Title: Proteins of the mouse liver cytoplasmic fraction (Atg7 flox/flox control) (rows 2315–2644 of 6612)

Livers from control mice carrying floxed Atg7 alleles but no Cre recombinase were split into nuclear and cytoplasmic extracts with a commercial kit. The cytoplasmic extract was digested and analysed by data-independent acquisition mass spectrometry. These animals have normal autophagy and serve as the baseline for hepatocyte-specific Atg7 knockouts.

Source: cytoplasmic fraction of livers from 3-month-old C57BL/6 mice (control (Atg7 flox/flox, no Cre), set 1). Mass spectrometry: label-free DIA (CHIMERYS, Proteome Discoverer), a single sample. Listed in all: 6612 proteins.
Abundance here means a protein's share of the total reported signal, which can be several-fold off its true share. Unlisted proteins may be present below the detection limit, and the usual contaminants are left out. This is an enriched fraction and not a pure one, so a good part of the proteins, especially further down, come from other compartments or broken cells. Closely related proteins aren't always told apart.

Gene name,Protein id,Protein name,Share (ppm),Usual location
Crp,P14847,C-reactive protein,17,secreted
Cenpv,Q9CXS4,Centromere protein V,17,chromosome and centromere
H4c1,P62806,Histone H4,17,nucleus and chromosome
Aqp9,Q9JJJ3,Aquaporin-9,17,cell membrane and basolateral cell membrane
Golga7,Q91W53,Golgin subfamily A member 7,17,Golgi
Cfi,Q61129,Complement factor I,17,secreted and extracellular space
Api5,O35841,Apoptosis inhibitor 5,17,nucleus and cytoplasm
Epm2aip1,Q8VEH5,EPM2A-interacting protein 1,17,endoplasmic reticulum
Nudt16,Q6P3D0,U8 snoRNA-decapping enzyme,17,nucleus and nucleolus
Hars2,Q99KK9,"Histidine--tRNA ligase, mitochondrial",17,mitochondrion
Ptprd,Q64487,Receptor-type tyrosine-protein phosphatase delta,17,membrane
Ndrg1,Q62433,Protein NDRG1,17,cytoplasm and cytosol
Snap29,Q9ERB0,Synaptosomal-associated protein 29,17,cytoplasm and Golgi
Shc1,P98083,SHC-transforming protein 1,17,cytoplasm and cell junction
Bdh2,Q8JZV9,Dehydrogenase/reductase SDR family member 6,17,cytoplasm
Bccip,Q9CWI3,BRCA2 and CDKN1A-interacting protein,17,nucleus and cytoplasm
Nadsyn1,Q711T7,Glutamine-dependent NAD(+) synthetase,17,
Rnf114,Q9ET26,E3 ubiquitin-protein ligase RNF114,17,cytoplasm and nucleus
Mup20,Q5FW60,Major urinary protein 20,17,secreted
Chp1,P61022,Calcineurin B homologous protein 1,17,nucleus and cytoplasm
Reep3,Q99KK1,Receptor expression-enhancing protein 3,17,endoplasmic reticulum
Chmp3,Q9CQ10,Charged multivesicular body protein 3,17,cytoplasm and cytosol
Selenot,P62342,Thioredoxin reductase-like selenoprotein T,17,endoplasmic reticulum
Opa3,Q505D7,Optic atrophy 3 protein homolog,17,mitochondrion
Mrrf,Q9D6S7,"Ribosome-recycling factor, mitochondrial",17,mitochondrion
Pak2,Q8CIN4,Serine/threonine-protein kinase PAK 2,17,cytoplasm and nucleus
Atp6v1c1,Q9Z1G3,V-type proton ATPase subunit C 1,17,cytoplasmic vesicle and secretory vesicle
Eif2b5,Q8CHW4,Translation initiation factor eIF2B subunit epsilon,17,cytoplasm and cytosol
Tial1,P70318,Nucleolysin TIAR,17,nucleus and cytoplasm
Gripap1,Q8VD04,GRIP1-associated protein 1,17,early endosome membrane and recycling endosome membrane
Rheb,Q921J2,GTP-binding protein Rheb,17,endomembrane system and lysosome
Efl1,Q8C0D5,Elongation factor-like GTPase 1,17,
Itpr2,Q9Z329,"Inositol 1,4,5-trisphosphate-gated calcium channel ITPR2",17,endoplasmic reticulum and cytoplasmic vesicle
Tmpo,Q61029,"Lamina-associated polypeptide 2, isoforms beta/delta/epsilon/gamma",16,nucleus and chromosome
Slc12a7,Q9WVL3,Solute carrier family 12 member 7,16,cell membrane
Inpp1,P49442,Inositol polyphosphate 1-phosphatase,16,
Abcb8,Q9CXJ4,Mitochondrial potassium channel ATP-binding subunit,16,mitochondrion
Ifi35,Q9D8C4,Interferon-induced 35 kDa protein homolog,16,cytoplasm and nucleus
Stxbp2,Q64324,Syntaxin-binding protein 2,16,
Mcu,Q3UMR5,"Calcium uniporter protein, mitochondrial",16,mitochondrion
Nudt5,Q9JKX6,ADP-sugar pyrophosphatase,16,nucleus
Csk,P41241,Tyrosine-protein kinase CSK,16,cytoplasm and cell membrane
Psmb10,O35955,Proteasome subunit beta type-10,16,cytoplasm and nucleus
Pdcd5,P56812,Programmed cell death protein 5,16,
Fhip2a,Q8CDM8,FHF complex subunit HOOK interacting protein 2A,16,
Ciao1,Q99KN2,Probable cytosolic iron-sulfur protein assembly protein CIAO1,16,cytoplasm
Hpn,O35453,Serine protease hepsin,16,apical cell membrane and cell membrane
Inf2,Q0GNC1,Inverted formin-2,16,cytoplasm and perinuclear region
Arl3,Q9WUL7,ADP-ribosylation factor-like protein 3,16,Golgi and cytoplasm
Epn1,Q80VP1,Epsin-1,16,cytoplasm and cell membrane
Snrpe,P62305,Small nuclear ribonucleoprotein E,16,cytoplasm and cytosol
Rnaset2b,C0HKG6,Ribonuclease T2-B,16,secreted and lysosome
Rap1gds1,E9Q912,Rap1 GTPase-GDP dissociation stimulator 1,16,cytoplasm and cytosol
Dpp9,Q8BVG4,Dipeptidyl peptidase 9,16,cytoplasm and cytosol
Csnk2a2,O54833,Casein kinase II subunit alpha',16,nucleus and cytoplasm
Vkorc1l1,Q6TEK5,Vitamin K epoxide reductase complex subunit 1-like protein 1,16,endoplasmic reticulum
Ube2i,P63280,SUMO-conjugating enzyme UBC9,16,nucleus and cytoplasm
Abcg2,Q7TMS5,Broad substrate specificity ATP-binding cassette transporter ABCG2,16,cell membrane and apical cell membrane
Rcn1,Q05186,Reticulocalbin-1,16,endoplasmic reticulum
Ndufaf1,Q9CWX2,"Complex I intermediate-associated protein 30, mitochondrial",16,mitochondrion
Ranbp3,Q9CT10,Ran-binding protein 3,16,cytoplasm and nucleus
Ank1,Q02357,Ankyrin-1,16,cytoplasm and cytoskeleton
Heatr3,Q8BQM4,HEAT repeat-containing protein 3,16,
Nub1,P54729,NEDD8 ultimate buster 1,16,nucleus
Lgals8,Q9JL15,Galectin-8,16,cytoplasmic vesicle and cytoplasm
Ap3m1,Q9JKC8,AP-3 complex subunit mu-1,16,Golgi and cytoplasmic vesicle membrane
Col18a1,P39061,Collagen alpha-1(XVIII) chain,16,secreted and extracellular space
Gopc,Q8BH60,Golgi-associated PDZ and coiled-coil motif-containing protein,16,cytoplasm and Golgi
Pex16,Q91XC9,Peroxisomal membrane protein PEX16,16,peroxisome
Hnrnph2,P70333,Heterogeneous nuclear ribonucleoprotein H2,16,nucleus and nucleoplasm
Slc4a4,O88343,Electrogenic sodium bicarbonate cotransporter 1,16,basolateral cell membrane and cell membrane
Ndufaf7,Q9CWG8,"Protein arginine methyltransferase NDUFAF7, mitochondrial",16,mitochondrion
Mrpl21,Q9D1N9,Large ribosomal subunit protein bL21m,16,mitochondrion
Ccdc25,Q78PG9,Coiled-coil domain-containing protein 25,16,cell membrane and endomembrane system
Rabgap1,A2AWA9,Rab GTPase-activating protein 1,16,cytoplasm and cytosol
Tomm22,Q9CPQ3,Mitochondrial import receptor subunit TOM22 homolog,16,mitochondrion
Hk1,P17710,Hexokinase-1,16,mitochondrion and cytoplasm
Larp4b,Q6A0A2,La-related protein 4B,16,cytoplasm and cytosol
Abca8b,Q8K440,ABC-type organic anion transporter ABCA8B,16,cell membrane and basolateral cell membrane
Ddx21,Q9JIK5,Nucleolar RNA helicase 2,16,nucleus and nucleolus
Rab17,P35292,Ras-related protein Rab-17,16,recycling endosome membrane and melanosome
Snf8,Q9CZ28,Vacuolar-sorting protein SNF8,16,cytoplasm and endosome membrane
Ifih1,Q8R5F7,Interferon-induced helicase C domain-containing protein 1,16,cytoplasm and nucleus
Arfip1,G5E8V9,Arfaptin-1,16,Golgi
Mrpl13,Q9D1P0,Large ribosomal subunit protein uL13m,16,mitochondrion
Clmn,Q8C5W0,Calmin,16,membrane and cytoplasm
Slc2a9,Q3T9X0,"Solute carrier family 2, facilitated glucose transporter member 9",16,basolateral cell membrane and apical cell membrane
Ero1b,Q8R2E9,ERO1-like protein beta,16,endoplasmic reticulum
Itga5,P11688,Integrin alpha-5,16,cell membrane and cell junction
Fscn1,Q61553,Fascin,16,cytoplasm and cytosol
Btf3l4,Q9CQH7,Transcription factor BTF3 homolog 4,16,
Selenof,Q9ERR7,Selenoprotein F,16,endoplasmic reticulum
Afg3l1,Q920A7,Mitochondrial inner membrane m-AAA protease component AFG3L1,16,mitochondrion
Rnf14,Q9JI90,E3 ubiquitin-protein ligase RNF14,16,cytoplasm and nucleus
Igf2r,Q07113,Cation-independent mannose-6-phosphate receptor,16,Golgi and endosome membrane
Tango2,P54797,Transport and Golgi organization 2 homolog,16,cytoplasm and mitochondrion
Ndufb1,P0DN34,NADH dehydrogenase [ubiquinone] 1 beta subcomplex subunit 1,16,mitochondrion
Tspan31,Q9CQ88,Tetraspanin-31,16,membrane
Mboat7,Q8CHK3,Membrane-bound acylglycerophosphatidylinositol O-acyltransferase MBOAT7,16,endoplasmic reticulum
Mpi,Q924M7,Mannose-6-phosphate isomerase,16,cytoplasm
Mrps10,Q80ZK0,Small ribosomal subunit protein uS10m,16,mitochondrion
Abraxas2,Q3TCJ1,BRISC complex subunit Abraxas 2,16,cytoplasm and nucleus
Brap,Q99MP8,BRCA1-associated protein,15,cytoplasm
Pla2g6,P97819,85/88 kDa calcium-independent phospholipase A2,15,cytoplasm and cell membrane
Osgep,Q8BWU5,tRNA N6-adenosine threonylcarbamoyltransferase,15,cytoplasm and nucleus
C8g,Q8VCG4,Complement component C8 gamma chain,15,secreted and target cell membrane
Tmx3,Q8BXZ1,Protein disulfide-isomerase TMX3,15,endoplasmic reticulum
Prkab1,Q9R078,5'-AMP-activated protein kinase subunit beta-1,15,
Ccar2,Q8VDP4,Cell cycle and apoptosis regulator protein 2,15,nucleus and cytoplasm
Mapk3,Q63844,Mitogen-activated protein kinase 3,15,cytoplasm and nucleus
Vps13a,Q5H8C4,Intermembrane lipid transfer protein VPS13A,15,mitochondrion and endoplasmic reticulum
Dmd,P11531,Dystrophin,15,cell membrane and sarcolemma
Xpnpep3,B7ZMP1,Xaa-Pro aminopeptidase 3,15,mitochondrion and cytoplasm
Aip,O08915,AH receptor-interacting protein,15,cytoplasm
Gpcpd1,Q8C0L9,Glycerophosphocholine phosphodiesterase GPCPD1,15,cytoplasm and cytosol
Dcaf1,Q80TR8,DDB1- and CUL4-associated factor 1,15,cytoplasm and nucleus
Rusf1,Q91W34,RUS family member 1,15,membrane
Scamp3,O35609,Secretory carrier-associated membrane protein 3,15,membrane
Nagk,Q9QZ08,N-acetyl-D-glucosamine kinase,15,
Golga3,P55937,Golgin subfamily A member 3,15,cytoplasm and Golgi
Cmas,Q99KK2,N-acylneuraminate cytidylyltransferase,15,nucleus
Tbc1d9b,Q5SVR0,TBC1 domain family member 9B,15,membrane
Adprs,Q8CG72,ADP-ribosylhydrolase ARH3,15,nucleus and cytoplasm
Ganc,Q8BVW0,Neutral alpha-glucosidase C,15,
Tlcd4,Q8CGF5,TLC domain-containing protein 4,15,membrane
Bax,Q07813,Apoptosis regulator BAX,15,mitochondrion and cytoplasm
Alyref,O08583,THO complex subunit 4,15,nucleus and cytoplasm
Sgk2,Q9QZS5,Serine/threonine-protein kinase Sgk2,15,cytoplasm and nucleus
Dis3l2,Q8CI75,DIS3-like exonuclease 2,15,cytoplasm and p-body
Tut7,Q5BLK4,Terminal uridylyltransferase 7,15,cytoplasm
Ccdc124,Q9D8X2,Coiled-coil domain-containing protein 124,15,cytoplasm and cytoskeleton
Nap1l1,P28656,Nucleosome assembly protein 1-like 1,15,nucleus and cytoplasm
Dpy19l1,A6X919,Protein C-mannosyl-transferase DPY19L1,15,endoplasmic reticulum
Tap2,P36371,Antigen peptide transporter 2,15,endoplasmic reticulum
Mrpl19,Q9D338,Large ribosomal subunit protein bL19m,15,mitochondrion
Abca1,P41233,Phospholipid-transporting ATPase ABCA1,15,cell membrane and endosome
Palmd,Q9JHU2,Palmdelphin,15,cytoplasm and cell projection
Ubxn4,Q8VCH8,UBX domain-containing protein 4,15,endoplasmic reticulum and nucleus
Hbb-y,P02104,Hemoglobin subunit epsilon-Y2,15,
Ccdc51,Q3URS9,Mitochondrial potassium channel,15,mitochondrion
Cuta,Q9CQ89,Protein CutA,15,
Rpl3l,E9PWZ3,Large ribosomal subunit protein uL3-like,15,
Sf3a1,Q8K4Z5,Splicing factor 3A subunit 1,15,nucleus
Trim14,Q8BVW3,Tripartite motif-containing protein 14,15,mitochondrion and cytoplasmic vesicle
Acot11,Q8VHQ9,Acyl-coenzyme A thioesterase 11,15,mitochondrion and cytoplasm
Apoc3,P33622,Apolipoprotein C-III,15,secreted
Psmg1,Q9JK23,Proteasome assembly chaperone 1,15,cytoplasm and endoplasmic reticulum
Gatd1,Q8BFQ8,Glutamine amidotransferase-like class 1 domain-containing protein 1,15,secreted and early endosome
Alg10b,Q3UGP8,"Dol-P-Glc:Glc(2)Man(9)GlcNAc(2)-PP-Dol alpha-1,2-glucosyltransferase",15,endoplasmic reticulum
Rbbp7,Q60973,Histone-binding protein RBBP7,15,nucleus
Dusp3,Q9D7X3,Dual specificity protein phosphatase 3,15,nucleus and cytoplasm
Asrgl1,Q8C0M9,Isoaspartyl peptidase/L-asparaginase,15,cytoplasm
Myh10,Q61879,Myosin-10,15,cell projection and lamellipodium
Apoa5,Q8C7G5,Apolipoprotein A-V,15,secreted and early endosome
Slco1a1,Q9QXZ6,Solute carrier organic anion transporter family member 1A1,15,basolateral cell membrane
Arhgdib,Q61599,Rho GDP-dissociation inhibitor 2,15,cytoplasm and cytosol
Crkl,P47941,Crk-like protein,15,
Amfr,Q9R049,E3 ubiquitin-protein ligase AMFR,15,endoplasmic reticulum
U2af2,P26369,Splicing factor U2AF 65 kDa subunit,15,nucleus
Isca2,Q9DCB8,"Iron-sulfur cluster assembly 2 homolog, mitochondrial",15,mitochondrion
Ppme1,Q8BVQ5,Protein phosphatase methylesterase 1,15,
F5,O88783,Coagulation factor V,15,secreted
Oxnad1,Q8VE38,Oxidoreductase NAD-binding domain-containing protein 1,15,
Faf1,P54731,FAS-associated factor 1,15,nucleus
Lum,P51885,Lumican,15,secreted and extracellular space
Arhgap1,Q5FWK3,Rho GTPase-activating protein 1,15,cytoplasm
Slc8a2,Q8K596,Sodium/calcium exchanger 2,15,cell membrane and basolateral cell membrane
Grb2,Q60631,Growth factor receptor-bound protein 2,15,nucleus and cytoplasm
Mrpl24,Q9CQ06,Large ribosomal subunit protein uL24m,15,mitochondrion
Rap1b,Q99JI6,Ras-related protein Rap-1b,15,cell membrane and cytoplasm
Cdv3,Q4VAA2,Protein CDV3,15,cytoplasm
Numb,Q9QZS3,Protein numb homolog,14,cell membrane and endosome membrane
Prrc2c,Q3TLH4,Protein PRRC2C,14,cytoplasm and stress granule
Ssrp1,Q08943,FACT complex subunit SSRP1,14,nucleus and chromosome
Mrpl44,Q9CY73,Large ribosomal subunit protein mL44,14,mitochondrion
Mrpl45,Q9D0Q7,Large ribosomal subunit protein mL45,14,mitochondrion
Nop56,Q9D6Z1,Nucleolar protein 56,14,nucleus and nucleolus
Parl,Q5XJY4,"Presenilin-associated rhomboid-like protein, mitochondrial",14,mitochondrion and nucleus
Esrp2,Q8K0G8,Epithelial splicing regulatory protein 2,14,nucleus
Armt1,A6H630,Damage-control phosphatase ARMT1,14,
Flot2,Q60634,Flotillin-2,14,cell membrane and membrane
Cab39l,Q9DB16,Calcium-binding protein 39-like,14,
Sdc4,O35988,Syndecan-4,14,membrane and secreted
Gpat3,Q8C0N2,Glycerol-3-phosphate acyltransferase 3,14,endoplasmic reticulum
Septin11,Q8C1B7,Septin-11,14,cytoplasm and cytoskeleton
Mtmr10,Q7TPM9,Myotubularin-related protein 10,14,
Gpat4,Q8K2C8,Glycerol-3-phosphate acyltransferase 4,14,endoplasmic reticulum
Rilp,Q5ND29,Rab-interacting lysosomal protein,14,late endosome membrane and lysosome
Rai14,Q9EP71,Ankycorbin,14,cytoplasm and cytoskeleton
Smap2,Q7TN29,Stromal membrane-associated protein 2,14,cytoplasm
Golga5,Q9QYE6,Golgin subfamily A member 5,14,Golgi
Txndc15,Q6P6J9,Thioredoxin domain-containing protein 15,14,cell projection and cilium membrane
Ap1s1,P61967,AP-1 complex subunit sigma-1A,14,Golgi and cytoplasmic vesicle membrane
Slc1a2,P43006,Excitatory amino acid transporter 2,14,cell membrane
Creld1,Q91XD7,Protein disulfide isomerase Creld1,14,membrane
Mrpl22,Q8BU88,Large ribosomal subunit protein uL22m,14,mitochondrion
Spg7,Q3ULF4,Mitochondrial inner membrane m-AAA protease component paraplegin,14,mitochondrion
Sil1,Q9EPK6,Nucleotide exchange factor SIL1,14,endoplasmic reticulum
Ppp6c,Q9CQR6,Serine/threonine-protein phosphatase 6 catalytic subunit,14,mitochondrion and cytoplasm
Pex11b,Q9Z210,Peroxisomal membrane protein 11B,14,peroxisome
Hnrnpc,Q9Z204,Heterogeneous nuclear ribonucleoproteins C1/C2,14,nucleus
Elp1,Q7TT37,Elongator complex protein 1,14,cytoplasm and nucleus
Fdft1,P53798,Squalene synthase,14,endoplasmic reticulum
Atp6v0a1,Q9Z1G4,V-type proton ATPase 116 kDa subunit a 1,14,cytoplasmic vesicle and clathrin-coated vesicle membrane
Mob1b,Q8BPB0,MOB kinase activator 1B,14,cytoplasm and nucleus
Sorbs2,Q3UTJ2,Sorbin and SH3 domain-containing protein 2,14,cytoplasm and perinuclear region
Ergic3,Q9CQE7,Endoplasmic reticulum-Golgi intermediate compartment protein 3,14,endoplasmic reticulum and Golgi
Jagn1,Q5XKN4,Protein jagunal homolog 1,14,endoplasmic reticulum
Rnf20,Q5DTM8,E3 ubiquitin-protein ligase BRE1A,14,nucleus
Atg2a,Q6P4T0,Autophagy-related protein 2 homolog A,14,preautophagosomal structure membrane and lipid droplet
Gga1,Q8R0H9,ADP-ribosylation factor-binding protein GGA1,14,Golgi and endosome membrane
Arih1,Q9Z1K5,E3 ubiquitin-protein ligase ARIH1,14,cytoplasm and nucleus
Nudt4,Q8R2U6,Diphosphoinositol polyphosphate phosphohydrolase 2,14,cytoplasm
Parp3,Q3ULW8,Protein mono-ADP-ribosyltransferase PARP3,14,nucleus and chromosome
Parp14,Q2EMV9,Protein mono-ADP-ribosyltransferase PARP14,14,nucleus and cytoplasm
Mrps31,Q61733,Small ribosomal subunit protein mS31,14,mitochondrion
Rab43,Q8CG50,Ras-related protein Rab-43,14,cytoplasmic vesicle and phagosome
Arhgef1,Q61210,Rho guanine nucleotide exchange factor 1,14,cytoplasm and membrane
Gm2a,Q60648,Ganglioside GM2 activator,14,lysosome
F11r,O88792,Junctional adhesion molecule A,14,cell junction and tight junction
Fubp1,Q91WJ8,Far upstream element-binding protein 1,14,nucleus
Cd302,Q9DCG2,CD302 antigen,14,membrane and cell projection
F9,P16294,Coagulation factor IX,14,secreted
Oasl1,Q8VI94,2'-5'-oligoadenylate synthase-like protein 1,14,nucleus and nucleolus
Ppp2r5e,Q61151,Serine/threonine-protein phosphatase 2A 56 kDa regulatory subunit epsilon isoform,14,cytoplasm
Tsg101,Q61187,Tumor susceptibility gene 101 protein,14,cytoplasm and early endosome membrane
Grsf1,Q8C5Q4,G-rich sequence factor 1,14,mitochondrion
Kif13a,Q9EQW7,Kinesin-like protein KIF13A,14,Golgi and cytoplasm
Msrb1,Q9JLC3,Methionine-R-sulfoxide reductase B1,14,cytoplasm and nucleus
Uck1,P52623,Uridine-cytidine kinase 1,14,
Gcc2,Q8CHG3,GRIP and coiled-coil domain-containing protein 2,14,cytoplasm and Golgi
Rras,P10833,Ras-related protein R-Ras,14,cell membrane
Hip1r,Q9JKY5,Huntingtin-interacting protein 1-related protein,14,cytoplasm and perinuclear region
Pym1,Q8CHP5,Partner of Y14 and mago,14,cytoplasm and nucleus
Fgl1,Q71KU9,Fibrinogen-like protein 1,14,secreted
Fam114a1,Q9D281,Protein Noxp20,14,cytoplasm
Bsdc1,Q80Y55,BSD domain-containing protein 1,14,
Eftud2,O08810,116 kDa U5 small nuclear ribonucleoprotein component,14,nucleus
Fam210b,Q9D8B6,"Protein FAM210B, mitochondrial",14,mitochondrion
Prune1,Q8BIW1,Exopolyphosphatase PRUNE1,14,cytoplasm and nucleus
Nasp,Q99MD9,Nuclear autoantigenic sperm protein,14,cytoplasm and nucleus
Timm17b,Q9Z0V7,Mitochondrial import inner membrane translocase subunit Tim17-B,14,mitochondrion
Sphk2,Q9JIA7,Sphingosine kinase 2,14,lysosome and cytoplasm
Otulin,Q3UCV8,Ubiquitin thioesterase otulin,14,cytoplasm
Pik3r1,P26450,Phosphatidylinositol 3-kinase regulatory subunit alpha,14,
Flot1,O08917,Flotillin-1,14,cell membrane and endosome
Lyn,P25911,Tyrosine-protein kinase Lyn,14,cell membrane and nucleus
Ipo4,Q8VI75,Importin-4,14,cytoplasm and nucleus
Map2k1,P31938,Dual specificity mitogen-activated protein kinase kinase 1,14,cytoplasm and cytoskeleton
Ube2g2,P60605,Ubiquitin-conjugating enzyme E2 G2,14,endoplasmic reticulum and lipid droplet
Fetub,Q9QXC1,Fetuin-B,14,secreted
Tns1,E9Q0S6,Tensin-1,14,cell surface and cell junction
Ppp4r3a,Q6P2K6,Serine/threonine-protein phosphatase 4 regulatory subunit 3A,14,cytoplasm and cytoskeleton
Abcd1,P48410,ATP-binding cassette sub-family D member 1,14,peroxisome and mitochondrion
Osbpl8,B9EJ86,Oxysterol-binding protein-related protein 8,13,endoplasmic reticulum and nucleus
Mrpl53,Q9D1H8,Large ribosomal subunit protein mL53,13,mitochondrion
Usp19,Q3UJD6,Ubiquitin carboxyl-terminal hydrolase 19,13,endoplasmic reticulum
Mrpl49,Q9CQ40,Large ribosomal subunit protein mL49,13,mitochondrion
Sec62,Q8BU14,Translocation protein SEC62,13,endoplasmic reticulum
Fabp2,P55050,"Fatty acid-binding protein, intestinal",13,cytoplasm
Ecsit,Q9QZH6,"Evolutionarily conserved signaling intermediate in Toll pathway, mitochondrial",13,cytoplasm and nucleus
Ykt6,Q9CQW1,Synaptobrevin homolog YKT6,13,cytoplasm and cytosol
Tiprl,Q8BH58,TIP41-like protein,13,cytoplasm
Rexo2,Q9D8S4,"Oligoribonuclease, mitochondrial",13,mitochondrion and cytoplasm
Adck5,Q80V03,Uncharacterized aarF domain-containing protein kinase 5,13,membrane
Bola2,Q8BGS2,BolA-like protein 2,13,cytoplasm and nucleus
Gtf2i,Q9ESZ8,General transcription factor II-I,13,cytoplasm and nucleus
Pex7,P97865,Peroxisomal targeting signal 2 receptor,13,cytoplasm and cytosol
Naa10,Q9QY36,N-alpha-acetyltransferase 10,13,cytoplasm and nucleus
Srr,Q9QZX7,Serine racemase,13,
Mob2,Q8VI63,MOB kinase activator 2,13,nucleus and cytoplasm
Hdhd2,Q3UGR5,Haloacid dehalogenase-like hydrolase domain-containing protein 2,13,
Atp6v1d,P57746,V-type proton ATPase subunit D,13,membrane and cytoplasmic vesicle
Osbpl9,A2A8Z1,Oxysterol-binding protein-related protein 9,13,late endosome membrane and Golgi
Nucks1,Q80XU3,Nuclear ubiquitous casein and cyclin-dependent kinase substrate 1,13,nucleus and chromosome
Nanp,Q9CPT3,N-acylneuraminate-9-phosphatase,13,
Rptor,Q8K4Q0,Regulatory-associated protein of mTOR,13,cytoplasm and lysosome
Cdk11b,P24788,Cyclin-dependent kinase 11B,13,
Pigs,Q6PD26,GPI-anchor transamidase component PIGS,13,endoplasmic reticulum
Abhd12,Q99LR1,Lysophosphatidylserine lipase ABHD12,13,endoplasmic reticulum and mitochondrion
Brcc3,P46737,Lys-63-specific deubiquitinase BRCC36,13,nucleus and cytoplasm
Idnk,Q8R0J8,Probable gluconokinase,13,
Tyw1,Q8BJM7,S-adenosyl-L-methionine-dependent tRNA 4-demethylwyosine synthase TYW1,13,
Rpl37,Q9D823,Large ribosomal subunit protein eL37,13,cytoplasm
Tradd,Q3U0V2,Tumor necrosis factor receptor type 1-associated DEATH domain protein,13,nucleus and cytoplasm
Ubqln2,Q9QZM0,Ubiquilin-2,13,cytoplasm and nucleus
Heatr5b,Q8C547,HEAT repeat-containing protein 5B,13,cytoplasm and perinuclear region
Gltpd2,Q8K0R6,Glycolipid transfer protein domain-containing protein 2,13,
Hk3,Q3TRM8,Hexokinase-3,13,
Afm,O89020,Afamin,13,secreted
Sdsl,Q8R238,Serine dehydratase-like,13,
Ctbp1,O88712,C-terminal-binding protein 1,13,cytoplasm and nucleus
Map2k4,P47809,Dual specificity mitogen-activated protein kinase kinase 4,13,cytoplasm and nucleus
Tor1a,Q9ER39,Torsin-1A,13,endoplasmic reticulum and nucleus
Stx4,P70452,Syntaxin-4,13,cell membrane and cell projection
Prpsap2,Q8R574,Phosphoribosyl pyrophosphate synthase-associated protein 2,13,
Elmo3,Q8BYZ7,Engulfment and cell motility protein 3,13,cytoplasm
Gigyf2,Q6Y7W8,GRB10-interacting GYF protein 2,13,
Mrpl38,Q8K2M0,Large ribosomal subunit protein mL38,13,mitochondrion
Mrps18b,Q99N84,Small ribosomal subunit protein mS40,13,mitochondrion
Supt5h,O55201,Transcription elongation factor SPT5,13,nucleus
Dhrsx,Q8VBZ0,Polyprenol dehydrogenase,13,lipid droplet and secreted
Napg,Q9CWZ7,Gamma-soluble NSF attachment protein,13,membrane and Golgi
Fam162a,Q9D6U8,Protein FAM162A,13,mitochondrion
Tpd52,Q62393,Tumor protein D52,13,
Mrpl40,Q9Z2Q5,Large ribosomal subunit protein mL40,13,mitochondrion
Dnajc25,A2ALW5,DnaJ homolog subfamily C member 25,13,membrane
Miga2,Q8BK03,Mitoguardin 2,13,mitochondrion
Tom1,O88746,Target of Myb1 membrane trafficking protein,13,cytoplasm and endosome membrane
Bin1,O08539,Myc box-dependent-interacting protein 1,13,nucleus and cytoplasm
Mios,Q8VE19,GATOR2 complex protein MIOS,13,lysosome
Dis3,Q9CSH3,Exosome complex exonuclease RRP44,13,cytoplasm and nucleus
Gtpbp1,O08582,GTP-binding protein 1,13,cytoplasm
Cox15,Q8BJ03,Heme A synthase COX15,13,mitochondrion
Snta1,Q61234,Alpha-1-syntrophin,13,cell membrane and sarcolemma
Gnai3,Q9DC51,Guanine nucleotide-binding protein G(i) subunit alpha-3,13,cytoplasm and cell membrane
Hint3,Q9CPS6,Adenosine 5'-monophosphoramidase HINT3,13,cytoplasm and nucleus
Ncbp1,Q3UYV9,Nuclear cap-binding protein subunit 1,13,nucleus and cytoplasm
Mtnd1,P03888,NADH-ubiquinone oxidoreductase chain 1,13,mitochondrion
Prelp,Q9JK53,Prolargin,13,secreted and extracellular space
Abhd16a,Q9Z1Q2,Phosphatidylserine lipase ABHD16A,13,membrane
Magoh,P61327,Protein mago nashi homolog,13,nucleus and cytoplasm
Llgl2,Q3TJ91,LLGL scribble cell polarity complex component 2,13,cytoplasm
Npl,Q9DCJ9,N-acetylneuraminate lyase,13,cytoplasm
Itgav,P43406,Integrin alpha-V,13,cell membrane and cell junction
Acap2,Q6ZQK5,"Arf-GAP with coiled-coil, ANK repeat and PH domain-containing protein 2",13,endosome membrane and cell membrane
Ube4b,Q9ES00,Ubiquitin conjugation factor E4 B,13,cytoplasm and nucleus
Pts,Q9R1Z7,6-pyruvoyl tetrahydrobiopterin synthase,13,
Wdfy1,E9Q4P1,WD repeat and FYVE domain-containing protein 1,13,early endosome
Trmu,Q9DAT5,Mitochondrial tRNA-specific 2-thiouridylase 1,13,mitochondrion